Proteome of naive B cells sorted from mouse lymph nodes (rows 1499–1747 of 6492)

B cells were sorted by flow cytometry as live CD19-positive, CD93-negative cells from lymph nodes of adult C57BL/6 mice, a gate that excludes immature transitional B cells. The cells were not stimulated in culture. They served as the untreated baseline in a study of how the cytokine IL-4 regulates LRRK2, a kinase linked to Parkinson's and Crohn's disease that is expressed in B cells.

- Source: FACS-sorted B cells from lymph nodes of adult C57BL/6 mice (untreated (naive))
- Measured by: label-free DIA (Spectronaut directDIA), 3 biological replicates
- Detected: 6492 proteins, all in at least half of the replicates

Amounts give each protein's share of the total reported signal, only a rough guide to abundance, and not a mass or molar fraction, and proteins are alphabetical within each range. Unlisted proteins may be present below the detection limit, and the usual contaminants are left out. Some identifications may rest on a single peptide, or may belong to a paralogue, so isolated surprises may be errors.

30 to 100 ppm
- A2m – Alpha-2-macroglobulin-P [Q6GQT1]
- Abi1 – Abl interactor 1 [Q8CBW3]
- Abi3 – ABI gene family member 3 [Q8BYZ1]
- Adprs – ADP-ribosylhydrolase ARH3 [Q8CG72]
- Akt1 – RAC-alpha serine/threonine-protein kinase [P31750]
- Aldh16a1 – Aldehyde dehydrogenase family 16 member A1 [Q571I9]
- Aldh4a1 – Delta-1-pyrroline-5-carboxylate dehydrogenase, mitochondrial [Q8CHT0]
- Anxa2 – Annexin A2 [P07356]
- Anxa4 – Annexin A4 [P97429]
- Apip – Methylthioribulose-1-phosphate dehydratase [Q9WVQ5]
- Apool – MICOS complex subunit Mic27 [Q78IK4]
- Arhgap15 – Rho GTPase-activating protein 15 [Q811M1]
- Arhgap9 – Q8Rho GTPase activating protein 9 [Q8QZW8]
- Arhgef18 – Rho guanine nucleotide exchange factor 18 [Q6P9R4]
- Arhgef7 – Rho guanine nucleotide exchange factor 7 [Q9ES28]
- Arid1b – AT-rich interactive domain-containing protein 1B [E9Q4N7]
- Arih1 – E3 ubiquitin-protein ligase ARIH1 [Q9Z1K5]
- Ass1 – Argininosuccinate synthase [P16460]
- Atl3 – Atlastin-3 [Q91YH5]
- Atp13a1 – Endoplasmic reticulum transmembrane helix translocase [Q9EPE9]
- Atp5f1e – ATP synthase F(1) complex subunit epsilon, mitochondrial [P56382]
- Atp6v1e1 – V-type proton ATPase subunit E 1 [P50518]
- Atp6v1h – V-type proton ATPase subunit H [Q8BVE3]
- Atrx – Transcriptional regulator ATRX [Q61687]
- Bax – Apoptosis regulator BAX [Q07813]
- Blnk – B-cell linker protein [Q9QUN3]
- Brix1 – Ribosome biogenesis protein BRX1 homolog [Q9DCA5]
- C1qbp – Complement component 1 Q subcomponent-binding protein, mitochondrial [O35658]
- Ca2 – Carbonic anhydrase 2 [P00920]
- Calm1/Calm2/Calm3 – Calmodulin-1 [P0DP26]
- Caprin1 – Caprin-1 [Q60865]
- Cbfb – Core-binding factor subunit beta [Q08024]
- Cbx5 – Chromobox protein homolog 5 [Q61686]
- Cc2d1b – Coiled-coil and C2 domain-containing protein 1B [Q8BRN9]
- Cd19 – B-lymphocyte antigen CD19 [P25918]
- Cdc40 – Pre-mRNA-processing factor 17 [Q9DC48]
- Cdkn1b – Cyclin-dependent kinase inhibitor 1B [P46414]
- Cdv3 – Protein CDV3 [Q4VAA2]
- Chmp1b1 – Charged multivesicular body protein 1B1 [Q99LU0]
- Chordc1 – Cysteine and histidine-rich domain-containing protein 1 [Q9D1P4]
- Clic4 – Chloride intracellular channel protein 4 [Q9QYB1]
- Cobll1 – Cordon-bleu protein-like 1 [Q3UMF0]
- Cops2 – COP9 signalosome complex subunit 2 [P61202]
- Cpsf7 – Cleavage and polyadenylation specificity factor subunit 7 [Q8BTV2]
- Cpt2 – Carnitine O-palmitoyltransferase 2, mitochondrial [P52825]
- Csde1 – Cold shock domain-containing protein E1 [Q91W50]
- Ctdp1 – RNA polymerase II subunit A C-terminal domain phosphatase [Q7TSG2]
- Cul1 – Cullin-1 [Q9WTX6]
- Cul5 – Cullin-5 [Q9D5V5]
- Cyp4f3 – Cytochrome P450 4F3 [Q99N16]
- Dennd4b – DENN domain-containing protein 4B [Q3U1Y4]
- Dhx38 – Q80RNA helicase [Q80X98]
- Dhx8 – ATP-dependent RNA helicase DHX8 [A2A4P0]
- Dip2b – Disco-interacting protein 2 homolog B [Q3UH60]
- Dnajc2 – DnaJ homolog subfamily C member 2 [P54103]
- Ebp – 3-beta-hydroxysteroid-Delta(8),Delta(7)-isomerase [P70245]
- Eea1 – Early endosome antigen 1 [Q8BL66]
- Efhd2 – EF-hand domain-containing protein D2 [Q9D8Y0]
- Eif2a – Eukaryotic translation initiation factor 2A [Q8BJW6]
- Eif3j2 – Eukaryotic translation initiation factor 3 subunit J-B [Q66JS6]
- Eif3k – Eukaryotic translation initiation factor 3 subunit K [Q9DBZ5]
- Eif4e – Eukaryotic translation initiation factor 4E [P63073]
- Elac2 – Zinc phosphodiesterase ELAC protein 2 [Q80Y81]
- Elob – Elongin-B [P62869]
- Elp1 – Elongator complex protein 1 [Q7TT37]
- Emg1 – Ribosomal RNA small subunit methyltransferase NEP1 [O35130]
- Eml3 – Echinoderm microtubule-associated protein-like 3 [Q8VC03]
- Ep400 – E1A-binding protein p400 [Q8CHI8]
- Epb41 – Protein 4.1 [P48193]
- Eps15 – Epidermal growth factor receptor substrate 15 [P42567]
- Erlin2 – Erlin-2 [Q8BFZ9]
- Esyt2 – Extended synaptotagmin-2 [Q3TZZ7]
- Etfdh – Electron transfer flavoprotein-ubiquinone oxidoreductase, mitochondrial [Q921G7]
- Exosc2 – Exosome complex component RRP4 [Q8VBV3]
- Exosc4 – Exosome complex component RRP41 [Q921I9]
- Exosc8 – Exosome complex component RRP43 [Q9D753]
- Faf1 – FAS-associated factor 1 [P54731]
- Faf2 – FAS-associated factor 2 [Q3TDN2]
- Fchsd2 – F-BAR and double SH3 domains protein 2 [Q3USJ8]
- Fgd3 – FYVE, RhoGEF and PH domain-containing protein 3 [O88842]
- Fip1l1 – Pre-mRNA 3'-end-processing factor FIP1 [Q9D824]
- Fkbp5 – Peptidyl-prolyl cis-trans isomerase FKBP5 [Q64378]
- Galk1 – Galactokinase [Q9R0N0]
- Gapvd1 – GTPase-activating protein and VPS9 domain-containing protein 1 [Q6PAR5]
- Gatad2a – Transcriptional repressor p66 alpha [Q8CHY6]
- Gbf1 – Golgi-specific brefeldin A-resistance guanine nucleotide exchange factor 1 [Q6DFZ1]
- Gfus – GDP-L-fucose synthase [P23591]
- Glrx3 – Glutaredoxin-3 [Q9CQM9]
- Gna13 – Guanine nucleotide-binding protein subunit alpha-13 [P27601]
- Gps1 – COP9 signalosome complex subunit 1 [Q99LD4]
- Gpx4 – Phospholipid hydroperoxide glutathione peroxidase GPX4 [O70325]
- Grap – GRB2-related adapter protein [Q9CX99]
- Grk3 – G protein-coupled receptor kinase 3 [Q3UYH7]
- Grpel1 – GrpE protein homolog 1, mitochondrial [Q99LP6]
- Gsdmd – Gasdermin-D [Q9D8T2]
- Gspt1 – Eukaryotic peptide chain release factor GTP-binding subunit ERF3A [Q8R050]
- Gtf3c1 – General transcription factor 3C polypeptide 1 [Q8K284]
- Gtpbp1 – GTP-binding protein 1 [O08582]
- Hectd1 – E3 ubiquitin-protein ligase HECTD1 [Q69ZR2]
- Hmgn1 – Non-histone chromosomal protein HMG-14 [P18608]
- Hpf1 – Histone PARylation factor 1 [Q8CFE2]
- Hspa4l – Heat shock 70 kDa protein 4L [P48722]
- Idh1 – Isocitrate dehydrogenase [NADP] cytoplasmic [O88844]
- Ifi30 – Gamma-interferon-inducible lysosomal thiol reductase [Q9ESY9]
- Ilk – Scaffold protein ILK [O55222]
- Ints1 – Integrator complex subunit 1 [Q6P4S8]
- Ints3 – Integrator complex subunit 3 [Q7TPD0]
- Isoc1 – Isochorismatase domain-containing protein 1 [Q91V64]
- Kcnab2 – Voltage-gated potassium channel subunit beta-2 [P62482]
- Kdm3b – Lysine-specific demethylase 3B [Q6ZPY7]
- Kpna1 – Importin subunit alpha-5 [Q60960]
- Larp1 – La-related protein 1 [Q6ZQ58]
- Lgals9 – Galectin-9 [O08573]
- Lrch4 – Leucine-rich repeat and calponin homology domain-containing protein 4 [Q921G6]
- Lrrk2 – Leucine-rich repeat serine/threonine-protein kinase 2 [Q5S006]
- Lsm14a – Protein LSM14 homolog A [Q8K2F8]
- Ly9 – T-lymphocyte surface antigen Ly-9 [Q01965]
- Man2a1 – Alpha-mannosidase 2 [P27046]
- Mapk14 – Mitogen-activated protein kinase 14 [P47811]
- Mapk3 – Mitogen-activated protein kinase 3 [Q63844]
- Mark2 – Serine/threonine-protein kinase MARK2 [Q05512]
- Mat2b – Methionine adenosyltransferase 2 subunit beta [Q99LB6]
- Mcm4 – DNA replication licensing factor MCM4 [P49717]
- Mcts1 – Malignant T-cell-amplified sequence 1 [Q9DB27]
- Mdp1 – Magnesium-dependent phosphatase 1 [Q9D967]
- Mef2c – Myocyte-specific enhancer factor 2C [Q8CFN5]
- Metap2 – Methionine aminopeptidase 2 [O08663]
- Mideas – E9Q2Mitotic deacetylase associated SANT domain protein [E9Q2I4]
- Mrto4 – mRNA turnover protein 4 homolog [Q9D0I8]
- Nae1 – NEDD8-activating enzyme E1 regulatory subunit [Q8VBW6]
- Ndufb4 – NADH dehydrogenase [ubiquinone] 1 beta subcomplex subunit 4 [Q9CQC7]
- Ndufs8 – NADH dehydrogenase [ubiquinone] iron-sulfur protein 8, mitochondrial [Q8K3J1]
- Ndufv2 – NADH dehydrogenase [ubiquinone] flavoprotein 2, mitochondrial [Q9D6J6]
- Nek9 – Serine/threonine-protein kinase Nek9 [Q8K1R7]
- Nop2 – 28S rRNA (cytosine-C(5))-methyltransferase [Q922K7]
- Nub1 – NEDD8 ultimate buster 1 [P54729]
- Nup214 – Nuclear pore complex protein Nup214 [Q80U93]
- Nup85 – Nuclear pore complex protein Nup85 [Q8R480]
- Osbp – Oxysterol-binding protein 1 [Q3B7Z2]
- Oxsr1 – Serine/threonine-protein kinase OSR1 [Q6P9R2]
- P06330 – Ig heavy chain V region AC38 205.12
- Pafah1b2 – Platelet-activating factor acetylhydrolase IB subunit alpha2 [Q61206]
- Papola – Poly(A) polymerase alpha [Q61183]
- Parp14 – Protein mono-ADP-ribosyltransferase PARP14 [Q2EMV9]
- Pbrm1 – Protein polybromo-1 [Q8BSQ9]
- Pcca – Propionyl-CoA carboxylase alpha chain, mitochondrial [Q91ZA3]
- Pccb – Propionyl-CoA carboxylase beta chain, mitochondrial [Q99MN9]
- Pdcd5 – Programmed cell death protein 5 [P56812]
- Pdlim5 – PDZ and LIM domain protein 5 [Q8CI51]
- Pes1 – Pescadillo homolog [Q9EQ61]
- Pfdn2 – Prefoldin subunit 2 [O70591]
- Phip – PH-interacting protein [Q8VDD9]
- Picalm – Phosphatidylinositol-binding clathrin assembly protein [Q7M6Y3]
- Pik3r1 – Phosphatidylinositol 3-kinase regulatory subunit alpha [P26450]
- Pld4 – 5'-3' exonuclease PLD4 [Q8BG07]
- Plekho2 – Pleckstrin homology domain-containing family O member 2 [Q8K124]
- Plgrkt – Plasminogen receptor (KT) [Q9D3P8]
- Pmpca – Mitochondrial-processing peptidase subunit alpha [Q9DC61]
- Por – NADPH--cytochrome P450 reductase [P37040]
- Ppa2 – Inorganic pyrophosphatase 2, mitochondrial [Q91VM9]
- Ppih – Peptidyl-prolyl cis-trans isomerase H [Q9D868]
- Ppil1 – Peptidyl-prolyl cis-trans isomerase-like 1 [Q9D0W5]
- Ppil4 – Peptidyl-prolyl cis-trans isomerase-like 4 [Q9CXG3]
- Ppp1r8 – Nuclear inhibitor of protein phosphatase 1 [Q8R3G1]
- Ppp5c – Serine/threonine-protein phosphatase 5 [Q60676]
- Ppp6r3 – Serine/threonine-protein phosphatase 6 regulatory subunit 3 [Q922D4]
- Prps2 – Ribose-phosphate pyrophosphokinase 2 [Q9CS42]
- Psme3 – Proteasome activator complex subunit 3 [P61290]
- Ptgr3 – Prostaglandin reductase-3 [Q8BGC4]
- Ptpn11 – Tyrosine-protein phosphatase non-receptor type 11 [P35235]
- Pycr3 – Pyrroline-5-carboxylate reductase 3 [Q9DCC4]
- Pym1 – Partner of Y14 and mago [Q8CHP5]
- Rab6a – Ras-related protein Rab-6A [P35279]
- Rad50 – DNA repair protein RAD50 [P70388]
- Rae1 – mRNA export factor [Q8C570]
- Rbbp5 – Retinoblastoma-binding protein 5 [Q8BX09]
- Rbm10 – RNA-binding protein 10 [Q99KG3]
- Rbm12 – RNA-binding protein 12 [Q8R4X3]
- Rbm15 – RNA-binding protein 15 [Q0VBL3]
- Rbm22 – Pre-mRNA-splicing factor RBM22 [Q8BHS3]
- Rbm27 – RNA-binding protein 27 [Q5SFM8]
- Rfc1 – Replication factor C subunit 1 [P35601]
- Rfc2 – Replication factor C subunit 2 [Q9WUK4]
- Rgs18 – Regulator of G-protein signaling 18 [Q99PG4]
- Ripor2 – Rho family-interacting cell polarization regulator 2 [Q80U16]
- Rpa2 – Replication protein A 32 kDa subunit [Q62193]
- Rps27 – Small ribosomal subunit protein eS27 [Q6ZWU9]
- Sars2 – Serine--tRNA ligase, mitochondrial [Q9JJL8]
- Scimp – SLP adapter and CSK-interacting membrane protein [Q3UU41]
- Scly – Selenocysteine lyase [Q9JLI6]
- Sec24b – Q80Sec24 related gene family, member B (S. cerevisiae) [Q80ZX0]
- Sec61b – Protein transport protein Sec61 subunit beta [Q9CQS8]
- Senp7 – Sentrin-specific protease 7 [Q8BUH8]
- Serpinc1 – Antithrombin-III [P32261]
- Sf3a2 – Splicing factor 3A subunit 2 [Q62203]
- Sh3bgrl – Adapter Sh3bgrl [Q9JJU8]
- Sh3glb1 – Endophilin-B1 [Q9JK48]
- Skic8 – Superkiller complex protein 8 [Q9ERF3]
- Slc25a20 – Mitochondrial carnitine/acylcarnitine carrier protein [Q9Z2Z6]
- Slc3a2 – Amino acid transporter heavy chain SLC3A2 [P10852]
- Slc4a1ap – E9Solute carrier family 4 (anion exchanger), member 1, adaptor protein [E9PX68]
- Slfn5 – Schlafen family member 5 [Q8CBA2]
- Smarca2 – SWI/SNF-related matrix-associated actin-dependent regulator of chromatin subfamily A member 2 [Q6DIC0]
- Smarcb1 – SWI/SNF-related matrix-associated actin-dependent regulator of chromatin subfamily B member 1 [Q9Z0H3]
- Smc5 – Structural maintenance of chromosomes protein 5 [Q8CG46]
- Smndc1 – Survival of motor neuron-related-splicing factor 30 [Q8BGT7]
- Snrpf – Small nuclear ribonucleoprotein F [P62307]
- Srrm1 – Serine/arginine repetitive matrix protein 1 [Q52KI8]
- Srsf9 – Serine/arginine-rich splicing factor 9 [Q9D0B0]
- Ssr1 – Translocon-associated protein subunit alpha [Q9CY50]
- Ssr4 – Translocon-associated protein subunit delta [Q62186]
- Stk17b – Serine/threonine-protein kinase 17B [Q8BG48]
- Stt3b – Dolichyl-diphosphooligosaccharide--protein glycosyltransferase subunit STT3B [Q3TDQ1]
- Sumo1 – Small ubiquitin-related modifier 1 [P63166]
- Syne3 – Nesprin-3 [Q4FZC9]
- Tbc1d15 – TBC1 domain family member 15 [Q9CXF4]
- Tfip11 – Tuftelin-interacting protein 11 [Q9ERA6]
- Them6 – Protein THEM6 [Q80ZW2]
- Tm9sf2 – Transmembrane 9 superfamily member 2 [P58021]
- Tmsb10 – Thymosin beta-10 [Q6ZWY8]
- Tmx1 – Thioredoxin-related transmembrane protein 1 [Q8VBT0]
- Tnfaip8l2 – Tumor necrosis factor alpha-induced protein 8-like protein 2 [Q9D8Y7]
- Tp53bp1 – TP53-binding protein 1 [P70399]
- Traf3ip3 – TRAF3-interacting JNK-activating modulator [Q8C0G2]
- Trappc8 – A0A286Trafficking protein particle complex 8 [A0A286YCX6]
- Trim25 – E3 ubiquitin/ISG15 ligase TRIM25 [Q61510]
- Tsfm – Elongation factor Ts, mitochondrial [Q9CZR8]
- Tubb4a – Tubulin beta-4A chain [Q9D6F9]
- Tut1 – Speckle targeted PIP5K1A-regulated poly(A) polymerase [Q8R3F9]
- Tut4 – Terminal uridylyltransferase 4 [B2RX14]
- Ubqln1 – Ubiquilin-1 [Q8R317]
- Ubxn1 – UBX domain-containing protein 1 [Q922Y1]
- Uchl5 – Ubiquitin carboxyl-terminal hydrolase isozyme L5 [Q9WUP7]
- Umps – Uridine 5'-monophosphate synthase [P13439]
- Usp15 – Ubiquitin carboxyl-terminal hydrolase 15 [Q8R5H1]
- Usp4 – Ubiquitin carboxyl-terminal hydrolase 4 [P35123]
- Utp18 – U3 small nucleolar RNA-associated protein 18 homolog [Q5SSI6]
- Utp6 – U3 small nucleolar RNA-associated protein 6 homolog [Q8VCY6]
- Vcpip1 – Deubiquitinating protein VCPIP1 [Q8CDG3]
- Vps11 – Vacuolar protein sorting-associated protein 11 homolog [Q91W86]
- Vps25 – Vacuolar protein-sorting-associated protein 25 [Q9CQ80]
- Vps29 – Vacuolar protein sorting-associated protein 29 [Q9QZ88]
- Vps35l – VPS35 endosomal protein-sorting factor-like [Q8BWQ6]
- Vwa5a – von Willebrand factor A domain-containing protein 5A [Q99KC8]
- Wdr43 – WD repeat-containing protein 43 [Q6ZQL4]
- Yy1 – Transcriptional repressor protein YY1 [Q00899]
- Zc3h11a – Zinc finger CCCH domain-containing protein 11A [Q6NZF1]
- Zc3h4 – Zinc finger CCCH domain-containing protein 4 [Q6ZPZ3]
- Znf706 – Zinc finger protein 706 [Q9D115]